Title: bio-1 (biotin synthase) in Neurospora crassa [Q7RXK2]

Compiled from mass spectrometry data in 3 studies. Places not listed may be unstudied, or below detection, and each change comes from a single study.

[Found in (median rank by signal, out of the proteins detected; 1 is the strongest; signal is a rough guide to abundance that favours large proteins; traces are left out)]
- cultured cells  #410 of 3200 (2 studies, 390 to 420)
- mycelium  #470 of 3600 (1 study)
- conidia  #2300 of 3600 (1 study)